Lyve1 – Lymphatic vessel endothelial hyaluronic acid receptor 1 in Mus musculus

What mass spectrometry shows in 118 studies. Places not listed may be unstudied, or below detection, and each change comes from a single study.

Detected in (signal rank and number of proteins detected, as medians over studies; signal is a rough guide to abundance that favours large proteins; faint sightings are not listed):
- urine — no. 44 of 500 (8 studies, middle half 36 to 74)
- ascites — no. 230 of 1500 (2 studies, 180 to 280)
- blood serum — no. 180 of 710 (2 studies, 66 to 300)
- cerebrospinal fluid — no. 330 of 1500 (6 studies, 170 to 690)
- amniotic fluid — no. 240 of 530 (1 study)
- blood plasma — no. 410 of 1000 (6 studies, 310 to 460)
- jejunum — no. 1500 of 7600 (2 studies, 1000 to 2000)
- liver endothelial cells — no. 1100 of 4100 (1 study)
- lung — no. 1500 of 6000 (14 studies, middle half 970 to 1900)
- intestine — no. 1600 of 6000 (4 studies, 1300 to 2100)
- bronchoalveolar lavage fluid — no. 1100 of 1900 (2 studies, 540 to 1700)
- synovial fluid — no. 1100 of 2000 (1 study)
- lung tumor — no. 1900 of 5500 (1 study)
- paw skin — no. 2100 of 6900 (2 studies, 2100 to 2200)
- thoracic aorta — no. 2300 of 7900 (1 study)
- subcutaneous white adipose tissue — no. 2100 of 6100 (3 studies, 1200 to 2800)
- tendon — no. 1700 of 3600 (1 study)
- skeletal muscle — no. 2300 of 6500 (3 studies, 2300 to 2800)
- liver sinusoidal endothelial cells — no. 2400 of 6500 (1 study)
- adipose tissue — no. 2600 of 6500 (1 study)
- colon — no. 3400 of 8200 (4 studies, 2400 to 4400)
- fetal liver HSPCs — no. 2300 of 3800 (1 study)
- right ventricle — no. 2700 of 4900 (1 study)
- small intestine — no. 3200 of 6900 (1 study)
- aorta — no. 2700 of 4600 (2 studies)
- lung neutrophils — no. 2500 of 3800 (1 study)
- diaphragm — no. 3100 of 6100 (1 study)
- peritoneal macrophages — no. 3400 of 6800 (1 study)
- right atrium — no. 3200 of 5500 (2 studies, 3000 to 3500)
- epididymal white adipose tissue — no. 3600 of 6700 (2 studies, 3300 to 3900)
- liver — no. 3500 of 6300 (30 studies, middle half 2200 to 4000)
- stomach — no. 3900 of 7700 (3 studies, 3500 to 4600)
- ovary — no. 4000 of 7900 (1 study)
- mammary xenograft tumor (Homo sapiens with Mus musculus) — no. 4100 of 8100 (1 study)
- large intestine — no. 3900 of 7300 (1 study)
- sciatic nerve — no. 3700 of 6700 (4 studies, 2700 to 4900)
- hepatocytes — no. 3300 of 5300 (2 studies, 2300 to 4400)
- heart — no. 3500 of 5700 (4 studies, 2500 to 4100)
- brown adipose tissue — no. 3200 of 4700 (1 study)
- left ventricle — no. 3500 of 5100 (2 studies, 3200 to 3800)
- gonadal adipose tissue — no. 3900 of 6400 (1 study)
- left atrium — no. 3700 of 5500 (1 study)
- kidney — no. 4500 of 6800 (1 study)

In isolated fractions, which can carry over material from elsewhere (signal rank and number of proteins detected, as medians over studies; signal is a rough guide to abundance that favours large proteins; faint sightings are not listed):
- brain endothelial cells, culture medium — no. 160 of 2000 (1 study)
- small intestinal epithelial cells, membranes — no. 410 of 6400 (1 study)
- lung, extracellular vesicles — no. 510 of 2600 (1 study)
- dermal microvascular endothelial cells, extracellular vesicles — no. 660 of 3300 (1 study)
- small intestinal epithelial cells, cytosol — no. 810 of 4900 (1 study)
- lung, nuclear extract — no. 1700 of 7400 (1 study)

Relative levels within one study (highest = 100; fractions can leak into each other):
- right atrium 100, left atrium 48, right ventricle 45, left ventricle 37
- subcutaneous white adipose tissue 100, spleen 81, large intestine 81, lung 68, down to stomach 47
- paw skin 100, sciatic nerve 55

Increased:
- adenine-induced chronic kidney disease vs control diet, both vehicle-treated, in blood serum of adult male C57BL/6JCrl mice: 1.5-fold (n=5)
- treated vs untreated, in distal colon of mice: 1.8-fold (n=8)
- heterozygous Chchd10 mutant knock-in vs wild type, in heart tissue of mice: 1.4-fold (n=4)
- CDAHFD vs regular chow, in liver of mice: 1.6-fold (n=6)
- advanced NASH (fibrotic) vs normal, in liver of mice: 3-fold (n=8)
- hepatocyte-specific Atg7 knockout vs control, in cytoplasmic fraction of livers from 3-month-old C57BL/6 mice: 4-fold
- high-fat diet vs normal chow diet, in liver of mice: 2.4-fold (n=8)

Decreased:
- pexidartinib (PLX3397) microglia depletion vs untreated control, in cerebrospinal fluid of 3-month-old C57BL/6J mice: 15-fold (n=9)
- 4 weeks vs 1 week of age, in liver of C57BL/6J mice: 2-fold (n=10)
- hepatocyte Tsc1 knockout with RagA GTP vs wild type, in livers of adult female mice after 24 h fasting: 1.5-fold (n=4)
- Nedd4-2 conditional knockout vs control, both on vehicle food, in lungs of adult mice with doxycycline-inducible Nedd4-2 deletion in lung epithelial cells and littermate controls: 1.7-fold (n=8)
- bleomycin-induced fibrosis at day 28 vs healthy day 0, in lung tissue of mice: 2-fold (n=4)
- bleomycin vs saline, in Vcan heterozygous mice, in lung tissue of mice: 1.8-fold (n=3)
- bleomycin (21 days) vs PBS, in wild type, in lung of adult C57BL/6J mice: 1.7-fold (n=3)
- 24 h 2D culture of primary hepatocytes vs whole liver, in primary hepatocytes isolated from liver of adult male C57BL/6NTac mice and 2D-cultured vs liver of adult male C57BL/6NTac mice: quantified only in Liver (n=8)
- high-fat diet vs control diet, in subcutaneous white adipose tissue of adult male C57BL/6 mice: 1.9-fold (n=6)
- 8 weeks of hormone pellet vs before treatment, in urine of mice: 7.9-fold (n=8)

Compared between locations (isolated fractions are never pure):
- lung vs liver, ZT7, in Mus musculus nuclear extract: 23-fold higher (n=3)
- lung vs liver, ZT10, in Mus musculus nuclear extract: 13-fold higher (n=3)
- right atrium vs right ventricle, in heart tissue of mice: 2.2-fold higher (n=3)
- tendon vs muscle-tendon junction, in soleus muscle of mice, dissected into parts: 9.8-fold higher (n=4)

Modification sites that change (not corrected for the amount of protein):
- T144 O-GalNAc glycosylation (Q8BHC0): Galnt3 knockout vs wild type, in submandibular gland of six-month-old female mice: 51-fold lower (n=2)
- T144 O-GalNAc glycosylation (Q8BHC0): Galnt3 knockout vs wild type, in submandibular gland of six-month-old male mice: 1.8-fold lower (n=2)
- T212 O-GalNAc glycosylation (Q8BHC0): Galnt3 knockout vs wild type, in submandibular gland of six-month-old female mice: 1.4-fold lower (n=2)